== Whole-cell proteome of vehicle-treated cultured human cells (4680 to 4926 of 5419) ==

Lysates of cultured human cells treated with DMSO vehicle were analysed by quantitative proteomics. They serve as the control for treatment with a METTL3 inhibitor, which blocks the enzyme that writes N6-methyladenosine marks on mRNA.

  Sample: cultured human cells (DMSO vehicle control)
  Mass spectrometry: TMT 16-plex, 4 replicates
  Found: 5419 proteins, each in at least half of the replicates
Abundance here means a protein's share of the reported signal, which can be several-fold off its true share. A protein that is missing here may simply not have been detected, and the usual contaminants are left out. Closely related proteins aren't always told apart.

STX10 (Syntaxin-10) [O60499]: 4.5 ppm; NKAPL (NKAP-like protein) [Q5M9Q1]: 4.5 ppm; UPF3B (Regulator of nonsense transcripts 3B) [Q9BZI7]: 4.5 ppm; ARHGAP21 (Rho GTPase-activating protein 21) [Q5T5U3]: 4.4 ppm; TMEM41A (Transmembrane protein 41A) [Q96HV5]: 4.4 ppm; SH2D4A (SH2 domain-containing protein 4A) [Q9H788]: 4.4 ppm; ARHGAP45 (Rho GTPase-activating protein 45) [Q92619]: 4.4 ppm; NDFIP1 (NEDD4 family-interacting protein 1) [Q9BT67]: 4.4 ppm; IKBKB (Inhibitor of nuclear factor kappa-B kinase subunit beta) [O14920]: 4.4 ppm; SNX16 (Sorting nexin-16) [P57768]: 4.4 ppm; DAPK3 (Death-associated protein kinase 3) [O43293]: 4.4 ppm; FADS1 (Acyl-CoA (8-3)-desaturase) [O60427]: 4.4 ppm; CREB1 (Cyclic AMP-responsive element-binding protein 1) [P16220]: 4.4 ppm; CA2 (Carbonic anhydrase 2) [P00918]: 4.4 ppm; UBE2Q1 (Ubiquitin-conjugating enzyme E2 Q1) [Q7Z7E8]: 4.4 ppm; POMGNT2 (Protein O-linked-mannose beta-1,4-N-acetylglucosaminyltransferase 2) [Q8NAT1]: 4.4 ppm; LANCL2 (LanC-like protein 2) [Q9NS86]: 4.4 ppm; STEEP1 (STING ER exit protein) [Q9H5V9]: 4.4 ppm; CDR2 (Cerebellar degeneration-related protein 2) [Q01850]: 4.4 ppm; C19orf53 (Leydig cell tumor 10 kDa protein homolog) [Q9UNZ5]: 4.3 ppm; TTC5 (Tetratricopeptide repeat protein 5) [Q8N0Z6]: 4.3 ppm.
MSRA (Mitochondrial peptide methionine sulfoxide reductase) [Q9UJ68]: 4.3 ppm; SPTLC3 (Serine palmitoyltransferase 3) [Q9NUV7]: 4.3 ppm; MGAT5 (Alpha-1,6-mannosylglycoprotein 6-beta-N-acetylglucosaminyltransferase A) [Q09328]: 4.3 ppm; PDE2A (cGMP-dependent 3',5'-cyclic phosphodiesterase) [O00408]: 4.3 ppm; KIN (DNA/RNA-binding protein KIN17) [O60870]: 4.3 ppm; COA6 (Cytochrome c oxidase assembly factor 6 homolog) [Q5JTJ3]: 4.3 ppm; IL17RA (Interleukin-17 receptor A) [Q96F46]: 4.3 ppm; PEX13 (Peroxisomal membrane protein PEX13) [Q92968]: 4.3 ppm; ATPAF2 (ATP synthase mitochondrial F1 complex assembly factor 2) [Q8N5M1]: 4.3 ppm; BUD13 (BUD13 homolog) [Q9BRD0]: 4.3 ppm; TRAFD1 (TRAF-type zinc finger domain-containing protein 1) [O14545]: 4.2 ppm; USP25 (Ubiquitin carboxyl-terminal hydrolase 25) [Q9UHP3]: 4.2 ppm; HERC5 (E3 ISG15--protein ligase HERC5) [Q9UII4]: 4.2 ppm; EBAG9 (Receptor-binding cancer antigen expressed on SiSo cells) [O00559]: 4.2 ppm; KIF14 (Kinesin-like protein KIF14) [Q15058]: 4.2 ppm; TMCC3 (Transmembrane and coiled-coil domain protein 3) [Q9ULS5]: 4.2 ppm; FBXO30 (F-box only protein 30) [Q8TB52]: 4.2 ppm; SMPDL3A (Cyclic GMP-AMP phosphodiesterase SMPDL3A) [Q92484]: 4.2 ppm; CHD8 (Chromodomain-helicase-DNA-binding protein 8) [Q9HCK8]: 4.2 ppm; GNL1 (Guanine nucleotide-binding protein-like 1) [P36915]: 4.2 ppm; TAF6L (TAF6-like RNA polymerase II p300/CBP-associated factor-associated factor 65 kDa subunit 6L) [Q9Y6J9]: 4.2 ppm.
MFAP2 (Microfibrillar-associated protein 2) [P55001]: 4.2 ppm; CEMIP (Cell migration-inducing and hyaluronan-binding protein) [Q8WUJ3]: 4.2 ppm; SDE2 (Splicing regulator SDE2) [Q6IQ49]: 4.2 ppm; OPA3 (Optic atrophy 3 protein) [Q9H6K4]: 4.2 ppm; COMMD10 (COMM domain-containing protein 10) [Q9Y6G5]: 4.2 ppm; FBLIM1 (Filamin-binding LIM protein 1) [Q8WUP2]: 4.2 ppm; P3H4 (Endoplasmic reticulum protein SC65) [Q92791]: 4.2 ppm; KIF20A (Kinesin-like protein KIF20A) [O95235]: 4.2 ppm; RFC3 (Replication factor C subunit 3) [P40938]: 4.2 ppm; MCM3AP (Germinal-center associated nuclear protein) [O60318]: 4.2 ppm; DNAJB2 (DnaJ homolog subfamily B member 2) [P25686]: 4.2 ppm; CHUK (Inhibitor of nuclear factor kappa-B kinase subunit alpha) [O15111]: 4.2 ppm; PARP10 (Protein mono-ADP-ribosyltransferase PARP10) [Q53GL7]: 4.2 ppm; ETNK1 (Ethanolamine kinase 1) [Q9HBU6]: 4.1 ppm; GPRC5C (G-protein coupled receptor family C group 5 member C) [Q9NQ84]: 4.1 ppm; TOR2A (Torsin-2A) [Q5JU69]: 4.1 ppm; ECSIT (Evolutionarily conserved signaling intermediate in Toll pathway, mitochondrial) [Q9BQ95]: 4.1 ppm; CCDC88A (Girdin) [Q3V6T2]: 4.1 ppm; EXOSC3 (Exosome complex component RRP40) [Q9NQT5]: 4.1 ppm; CEP250 (Centrosome-associated protein CEP250) [Q9BV73]: 4.1 ppm; TMEM65 (Transmembrane protein 65) [Q6PI78]: 4.1 ppm.
UQCR10 (Cytochrome b-c1 complex subunit 9) [Q9UDW1]: 4.1 ppm; UBTD2 (Ubiquitin domain-containing protein 2) [Q8WUN7]: 4.1 ppm; EFNB2 (Ephrin-B2) [P52799]: 4.1 ppm; ABHD6 (Monoacylglycerol lipase ABHD6) [Q9BV23]: 4.1 ppm; CAPN5 (Calpain-5) [O15484]: 4.1 ppm; LXN (Latexin) [Q9BS40]: 4.1 ppm; HS3ST1 (Heparan sulfate glucosamine 3-O-sulfotransferase 1) [O14792]: 4.1 ppm; MFAP3 (Microfibril-associated glycoprotein 3) [P55082]: 4.1 ppm; PIK3C2A (Phosphatidylinositol 4-phosphate 3-kinase C2 domain-containing subunit alpha) [O00443]: 4.1 ppm; MTMR3 (Phosphatidylinositol-3,5-bisphosphate 3-phosphatase MTMR3) [Q13615]: 4.1 ppm; UBE2H (Ubiquitin-conjugating enzyme E2 H) [P62256]: 4.1 ppm; WDR74 (WD repeat-containing protein 74) [Q6RFH5]: 4.1 ppm; GALK2 (N-acetylgalactosamine kinase) [Q01415]: 4.1 ppm; ZMAT5 (Zinc finger matrin-type protein 5) [Q9UDW3]: 4 ppm; GTPBP6 (Putative GTP-binding protein 6) [O43824]: 4 ppm; MYO9A (Unconventional myosin-IXa) [B2RTY4]: 4 ppm; PIK3C3 (Phosphatidylinositol 3-kinase catalytic subunit type 3) [Q8NEB9]: 4 ppm; DPYD (Dihydropyrimidine dehydrogenase [NADP(+)]) [Q12882]: 4 ppm; EXOG (Nuclease EXOG, mitochondrial) [Q9Y2C4]: 4 ppm; RPL7L1 (Ribosomal protein uL30-like) [Q6DKI1]: 4 ppm; PYROXD2 (Pyridine nucleotide-disulfide oxidoreductase domain-containing protein 2) [Q8N2H3]: 4 ppm.
CYCS (Cytochrome c) [P99999]: 4 ppm; XRN1 (5'-3' exoribonuclease 1) [Q8IZH2]: 4 ppm; TMEM63A (Mechanosensitive cation channel TMEM63A) [O94886]: 4 ppm; AIDA (Axin interactor, dorsalization-associated protein) [Q96BJ3]: 4 ppm; TRIP12 (E3 ubiquitin-protein ligase TRIP12) [Q14669]: 4 ppm; CEP131 (Centrosomal protein of 131 kDa) [Q9UPN4]: 4 ppm; PDCD11 (Protein RRP5 homolog) [Q14690]: 4 ppm; NR2F2 (COUP transcription factor 2) [P24468]: 4 ppm; ZNF830 (Zinc finger protein 830) [Q96NB3]: 4 ppm; MTRR (Methionine synthase reductase) [Q9UBK8]: 4 ppm; SRBD1 (S1 RNA-binding domain-containing protein 1) [Q8N5C6]: 4 ppm; HMGN5 (High mobility group nucleosome-binding domain-containing protein 5) [P82970]: 4 ppm; CCND3 (G1/S-specific cyclin-D3) [P30281]: 4 ppm; ZCRB1 (Zinc finger CCHC-type and RNA-binding motif-containing protein 1) [Q8TBF4]: 3.9 ppm; KIF3B (Kinesin-like protein KIF3B) [O15066]: 3.9 ppm; PEX1 (Peroxisomal ATPase PEX1) [O43933]: 3.9 ppm; PSMG2 (Proteasome assembly chaperone 2) [Q969U7]: 3.9 ppm; MAP3K3 (Mitogen-activated protein kinase kinase kinase 3) [Q99759]: 3.9 ppm; SLC25A25 (Mitochondrial adenyl nucleotide antiporter SLC25A25) [Q6KCM7]: 3.9 ppm; XPR1 (Solute carrier family 53 member 1) [Q9UBH6]: 3.9 ppm; ANK3 (Ankyrin-3) [Q12955]: 3.9 ppm.
KATNA1 (Katanin p60 ATPase-containing subunit A1) [O75449]: 3.8 ppm; IL1RAP (Interleukin-1 receptor accessory protein) [Q9NPH3]: 3.8 ppm; MID1 (E3 ubiquitin-protein ligase Midline-1) [O15344]: 3.8 ppm; AMMECR1 (Nuclear protein AMMECR1) [Q9Y4X0]: 3.8 ppm; TBC1D13 (TBC1 domain family member 13) [Q9NVG8]: 3.8 ppm; ELP6 (Elongator complex protein 6) [Q0PNE2]: 3.8 ppm; IGBP1 (Immunoglobulin-binding protein 1) [P78318]: 3.8 ppm; TMEM104 (Transmembrane protein 104) [Q8NE00]: 3.8 ppm; SSU72 (RNA polymerase II subunit A C-terminal domain phosphatase SSU72) [Q9NP77]: 3.8 ppm; TCF25 (Ribosome quality control complex subunit TCF25) [Q9BQ70]: 3.8 ppm; SIRT2 (NAD-dependent protein deacetylase sirtuin-2) [Q8IXJ6]: 3.8 ppm; AFG2B (ATPase family gene 2 protein homolog B) [Q9BVQ7]: 3.8 ppm; UPF3A (Regulator of nonsense transcripts 3A) [Q9H1J1]: 3.8 ppm; SNX8 (Sorting nexin-8) [Q9Y5X2]: 3.8 ppm; PRELID3B (PRELI domain containing protein 3B) [Q9Y3B1]: 3.7 ppm; RECQL5 (ATP-dependent DNA helicase Q5) [O94762]: 3.7 ppm; CCDC97 (Coiled-coil domain-containing protein 97) [Q96F63]: 3.7 ppm; PIP4P1 (Type 1 phosphatidylinositol 4,5-bisphosphate 4-phosphatase) [Q86T03]: 3.7 ppm; SETMAR (Histone-lysine N-methyltransferase SETMAR) [Q53H47]: 3.7 ppm; CENPB (Major centromere autoantigen B) [P07199]: 3.7 ppm; PLSCR4 (Phospholipid scramblase 4) [Q9NRQ2]: 3.7 ppm.
B3GNT3 (N-acetyllactosaminide beta-1,3-N-acetylglucosaminyltransferase 3) [Q9Y2A9]: 3.7 ppm; ADAMTSL1 (ADAMTS-like protein 1) [Q8N6G6]: 3.7 ppm; UNC93B1 (Protein unc-93 homolog B1) [Q9H1C4]: 3.7 ppm; HEATR5B (HEAT repeat-containing protein 5B) [Q9P2D3]: 3.7 ppm; PSEN2 (Presenilin-2) [P49810]: 3.7 ppm; ENAH (Protein enabled homolog) [Q8N8S7]: 3.7 ppm; SLBP (Histone RNA hairpin-binding protein) [Q14493]: 3.7 ppm; NFATC2 (Nuclear factor of activated T-cells, cytoplasmic 2) [Q13469]: 3.7 ppm; TNFRSF10B (Tumor necrosis factor receptor superfamily member 10B) [O14763]: 3.7 ppm; KYAT1 (Kynurenine--oxoglutarate transaminase 1) [Q16773]: 3.7 ppm; GALT (Galactose-1-phosphate uridylyltransferase) [P07902]: 3.7 ppm; PLCG2 (1-phosphatidylinositol 4,5-bisphosphate phosphodiesterase gamma-2) [P16885]: 3.7 ppm; RABEP2 (Rab GTPase-binding effector protein 2) [Q9H5N1]: 3.7 ppm; CREB3L1 (Cyclic AMP-responsive element-binding protein 3-like protein 1) [Q96BA8]: 3.7 ppm; ISCA1 (Iron-sulfur cluster assembly 1 homolog, mitochondrial) [Q9BUE6]: 3.7 ppm; CRABP2 (Cellular retinoic acid-binding protein 2) [P29373]: 3.6 ppm; NDFIP2 (NEDD4 family-interacting protein 2) [Q9NV92]: 3.6 ppm; EPG5 (Ectopic P granules protein 5 homolog) [Q9HCE0]: 3.6 ppm; USP32 (Ubiquitin carboxyl-terminal hydrolase 32) [Q8NFA0]: 3.6 ppm; RALBP1 (RalA-binding protein 1) [Q15311]: 3.6 ppm; CLMN (Calmin) [Q96JQ2]: 3.6 ppm.
NECTIN3 (Nectin-3) [Q9NQS3]: 3.6 ppm; DCAF8 (DDB1- and CUL4-associated factor 8) [Q5TAQ9]: 3.6 ppm; TMEM50A (Transmembrane protein 50A) [O95807]: 3.6 ppm; VPS4B (Vacuolar protein sorting-associated protein 4B) [O75351]: 3.6 ppm; CPQ (Carboxypeptidase Q) [Q9Y646]: 3.6 ppm; RILP (Rab-interacting lysosomal protein) [Q96NA2]: 3.6 ppm; ASB1 (Ankyrin repeat and SOCS box protein 1) [Q9Y576]: 3.6 ppm; ANGPTL4 (Angiopoietin-related protein 4) [Q9BY76]: 3.6 ppm; AVL9 (Late secretory pathway protein AVL9 homolog) [Q8NBF6]: 3.6 ppm; CCDC167 (Coiled-coil domain-containing protein 167) [Q9P0B6]: 3.6 ppm; ASS1 (Argininosuccinate synthase) [P00966]: 3.6 ppm; MON1B (Vacuolar fusion protein MON1 homolog B) [Q7L1V2]: 3.6 ppm; RNF11 (RING finger protein 11) [Q9Y3C5]: 3.6 ppm; YAP1 (Transcriptional coactivator YAP1) [P46937]: 3.5 ppm; PDGFRL (Platelet-derived growth factor receptor-like protein) [Q15198]: 3.5 ppm; LTBP3 (Latent-transforming growth factor beta-binding protein 3) [Q9NS15]: 3.5 ppm; NAXD (ATP-dependent (S)-NAD(P)H-hydrate dehydratase) [Q8IW45]: 3.5 ppm; PEX6 (Peroxisomal ATPase PEX6) [Q13608]: 3.5 ppm; OXSM (3-oxoacyl-[acyl-carrier-protein] synthase, mitochondrial) [Q9NWU1]: 3.5 ppm; IFT56 (Intraflagellar transport protein 56) [A0AVF1]: 3.5 ppm; MTFR1L (Mitochondrial fission regulator 1-like) [Q9H019]: 3.5 ppm.
WRAP53 (Telomerase Cajal body protein 1) [Q9BUR4]: 3.5 ppm; EPHA4 (Ephrin type-A receptor 4) [P54764]: 3.5 ppm; IP6K1 (Inositol hexakisphosphate kinase 1) [Q92551]: 3.5 ppm; GNPTAB (N-acetylglucosamine-1-phosphotransferase subunits alpha/beta) [Q3T906]: 3.5 ppm; IL11 (Interleukin-11) [P20809]: 3.5 ppm; GPX1 (Glutathione peroxidase 1) [P07203]: 3.5 ppm; CXADR (Coxsackievirus and adenovirus receptor) [P78310]: 3.5 ppm; TYSND1 (Peroxisomal leader peptide-processing protease) [Q2T9J0]: 3.5 ppm; GPX4 (Phospholipid hydroperoxide glutathione peroxidase GPX4) [P36969]: 3.5 ppm; GCSH (Glycine cleavage system H protein, mitochondrial) [P23434]: 3.5 ppm; DHRS13 (Dehydrogenase/reductase SDR family member 13) [Q6UX07]: 3.5 ppm; NUDT6 (Nucleoside diphosphate-linked moiety X motif 6) [P53370]: 3.5 ppm; WDR75 (WD repeat-containing protein 75) [Q8IWA0]: 3.5 ppm; ENTPD5 (Nucleoside diphosphate phosphatase ENTPD5) [O75356]: 3.5 ppm; CDC20 (Cell division cycle protein 20 homolog) [Q12834]: 3.4 ppm; ENTPD7 (Ectonucleoside triphosphate diphosphohydrolase 7) [Q9NQZ7]: 3.4 ppm; ACVR1 (Activin receptor type-1) [Q04771]: 3.4 ppm; MTMR12 (Myotubularin-related protein 12) [Q9C0I1]: 3.4 ppm; COL1A1 (Collagen alpha-1(I) chain) [P02452]: 3.4 ppm; RHBDF1 (Inactive rhomboid protein 1) [Q96CC6]: 3.4 ppm; EMC9 (ER membrane protein complex subunit 9) [Q9Y3B6]: 3.4 ppm.
TRUB1 (Pseudouridylate synthase TRUB1) [Q8WWH5]: 3.4 ppm; WASF1 (Actin-binding protein WASF1) [Q92558]: 3.4 ppm; NCAPH2 (Condensin-2 complex subunit H2) [Q6IBW4]: 3.4 ppm; MPDZ (Multiple PDZ domain protein) [O75970]: 3.4 ppm; TRMT2A (tRNA (uracil-5-)-methyltransferase homolog A) [Q8IZ69]: 3.4 ppm; APAF1 (Apoptotic protease-activating factor 1) [O14727]: 3.4 ppm; CHMP5 (Charged multivesicular body protein 5) [Q9NZZ3]: 3.4 ppm; MPP2 (MAGUK p55 subfamily member 2) [Q14168]: 3.4 ppm; CDC42EP4 (Cdc42 effector protein 4) [Q9H3Q1]: 3.4 ppm; F2R (Proteinase-activated receptor 1) [P25116]: 3.4 ppm; TBC1D22A (TBC1 domain family member 22A) [Q8WUA7]: 3.4 ppm; SHCBP1 (SHC SH2 domain-binding protein 1) [Q8NEM2]: 3.3 ppm; SNX33 (Sorting nexin-33) [Q8WV41]: 3.3 ppm; AP1AR (AP-1 complex-associated regulatory protein) [Q63HQ0]: 3.3 ppm; RXRB (Retinoic acid receptor RXR-beta) [P28702]: 3.3 ppm; SELENBP1 (Methanethiol oxidase) [Q13228]: 3.3 ppm; TCAF1 (TRPM8 channel-associated factor 1) [Q9Y4C2]: 3.3 ppm; SETDB1 (Histone-lysine N-methyltransferase SETDB1) [Q15047]: 3.3 ppm; VAV2 (Guanine nucleotide exchange factor VAV2) [P52735]: 3.3 ppm; JUNB (Transcription factor JunB) [P17275]: 3.3 ppm; LRATD2 (Protein LRATD2) [Q96KN1]: 3.3 ppm.
GNA15 (Guanine nucleotide-binding protein subunit alpha-15) [P30679]: 3.3 ppm; EPB41L5 (Band 4.1-like protein 5) [Q9HCM4]: 3.3 ppm; TOX4 (TOX high mobility group box family member 4) [O94842]: 3.3 ppm; USE1 (Vesicle transport protein USE1) [Q9NZ43]: 3.3 ppm; SPAG1 (Sperm-associated antigen 1) [Q07617]: 3.3 ppm; HEATR3 (HEAT repeat-containing protein 3) [Q7Z4Q2]: 3.3 ppm; UCKL1 (Uridine-cytidine kinase-like 1) [Q9NWZ5]: 3.2 ppm; SLC6A9 (Sodium- and chloride-dependent glycine transporter 1) [P48067]: 3.2 ppm; CCDC9 (Coiled-coil domain-containing protein 9) [Q9Y3X0]: 3.2 ppm; ENOSF1 (Mitochondrial enolase superfamily member 1) [Q7L5Y1]: 3.2 ppm; URGCP (Up-regulator of cell proliferation) [Q8TCY9]: 3.2 ppm; NLRX1 (NLR family member X1) [Q86UT6]: 3.2 ppm; TRIM11 (E3 ubiquitin-protein ligase TRIM11) [Q96F44]: 3.2 ppm; FTSJ1 (tRNA (cytidine(32)/guanosine(34)-2'-O)-methyltransferase) [Q9UET6]: 3.2 ppm; ORAI2 (Protein orai-2) [Q96SN7]: 3.2 ppm; KCT2 (Keratinocyte-associated transmembrane protein 2) [Q8NC54]: 3.2 ppm; FAM234A (Protein FAM234A) [Q9H0X4]: 3.2 ppm; UEVLD (Ubiquitin-conjugating enzyme E2 variant 3) [Q8IX04]: 3.2 ppm; AMACR (Alpha-methylacyl-CoA racemase) [Q9UHK6]: 3.2 ppm; POLA2 (DNA polymerase alpha subunit B) [Q14181]: 3.2 ppm; GTF3C1 (General transcription factor 3C polypeptide 1) [Q12789]: 3.2 ppm.
TRIM4 (E3 ubiquitin-protein ligase TRIM4) [Q9C037]: 3.2 ppm; DCP2 (m7GpppN-mRNA hydrolase) [Q8IU60]: 3.2 ppm; KCNAB2 (Voltage-gated potassium channel subunit beta-2) [Q13303]: 3.2 ppm; BUB1 (Mitotic checkpoint serine/threonine-protein kinase BUB1) [O43683]: 3.2 ppm; PPT2 (Lysosomal thioesterase PPT2) [Q9UMR5]: 3.2 ppm; ZHX2 (Zinc fingers and homeoboxes protein 2) [Q9Y6X8]: 3.1 ppm; PIP5K1A (Phosphatidylinositol 4-phosphate 5-kinase type-1 alpha) [Q99755]: 3.1 ppm; NKTR (NK-tumor recognition protein) [P30414]: 3.1 ppm; CCDC126 (Coiled-coil domain-containing protein 126) [Q96EE4]: 3.1 ppm; BAD (Bcl2-associated agonist of cell death) [Q92934]: 3.1 ppm; LCOR (Ligand-dependent corepressor) [Q96JN0]: 3.1 ppm; ERAP2 (Endoplasmic reticulum aminopeptidase 2) [Q6P179]: 3.1 ppm; DNAJC30 (DnaJ homolog subfamily C member 30, mitochondrial) [Q96LL9]: 3.1 ppm; USP48 (Ubiquitin carboxyl-terminal hydrolase 48) [Q86UV5]: 3.1 ppm; GPATCH1 (G patch domain-containing protein 1) [Q9BRR8]: 3.1 ppm; GGA1 (ADP-ribosylation factor-binding protein GGA1) [Q9UJY5]: 3.1 ppm.